SNX3 – Sorting nexin 3 in Canis lupus [A0A5F4D220]

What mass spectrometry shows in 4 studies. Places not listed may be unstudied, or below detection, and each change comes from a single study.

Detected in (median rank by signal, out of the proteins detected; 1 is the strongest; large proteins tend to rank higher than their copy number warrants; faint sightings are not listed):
• endothelial colony-forming cells  no. 1500 of 7200 (1 study)
• mammary tumor  no. 840 of 2000 (1 study)

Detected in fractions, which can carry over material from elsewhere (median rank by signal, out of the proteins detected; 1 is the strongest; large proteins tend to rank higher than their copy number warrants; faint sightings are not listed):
• dog uterine stromal cells, extracellular vesicles  no. 530 of 2200 (1 study)

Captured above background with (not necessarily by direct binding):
• streptavidin pull-downs of APEX2 proximity-labelled proteins from MDCK-II cells | Pals1-APEX2-EGFP (0 min) vs NES-APEX2 control | 3.6x (n=4)